== Os01g0740650 protein (Os01g0740650) in Oryza sativa [A0A0P0V7Z3] ==

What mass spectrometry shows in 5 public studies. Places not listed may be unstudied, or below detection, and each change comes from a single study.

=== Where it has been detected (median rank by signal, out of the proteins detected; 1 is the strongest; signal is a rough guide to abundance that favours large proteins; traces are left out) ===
  leaf  #2900 of 7500 (3 studies, 1600 to 4100)
  seedling  #2700 of 4200 (1 study)
  shoot (Oryza sativa with Rhizoctonia solani)  #2800 of 4300 (1 study)
  shoot  #2800 of 4300 (1 study)

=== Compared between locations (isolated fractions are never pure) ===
  seed vs leaf — Oryza sativa — 5.2x lower (n=3)